**vig2, SD06613p in Drosophila melanogaster**

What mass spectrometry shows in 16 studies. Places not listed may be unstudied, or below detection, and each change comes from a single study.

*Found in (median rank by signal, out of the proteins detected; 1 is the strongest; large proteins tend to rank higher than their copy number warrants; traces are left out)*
S2R+ cells | rank 380 of 4200 (1 study)
testis | rank 600 of 5700 (1 study)
prepupa | rank 750 of 6900 (1 study)
S2 cells | rank 390 of 1400 (1 study)
S2 cells (Drosophila melanogaster with Cricket paralysis virus) | rank 400 of 1400 (1 study)
larva | rank 880 of 5100 (2 studies, 360 to 1400)
whole body | rank 1400 of 4900 (2 studies, 470 to 2300)
embryo | rank 960 of 1600 (1 study)
flight muscle | rank 1500 of 2200 (1 study)
midgut | rank 1600 of 2400 (1 study)
head | rank 2700 of 5800 (2 studies, 2600 to 2900)

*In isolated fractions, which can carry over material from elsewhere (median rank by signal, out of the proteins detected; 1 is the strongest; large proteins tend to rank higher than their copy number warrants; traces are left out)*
embryo, nucleus | rank 170 of 3600 (1 study)
L2-4 cells, chromatin | rank 170 of 3400 (1 study)
S2 cells, lipid droplets | rank 220 of 4100 (1 study)
L2-4 cells, final pellet | rank 200 of 3300 (1 study)
L2-4 cells, membranes | rank 270 of 3900 (1 study)
L2-4 cells, cytoplasm | rank 250 of 3300 (1 study)
L2-4 cells, soluble nuclear extract | rank 380 of 3800 (1 study)
Kc167 cells, nucleus | rank 850 of 3600 (1 study)

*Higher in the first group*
salm knockdown vs wild type, in indirect flight muscles of adult Drosophila melanogaster: 2.4x (n=2)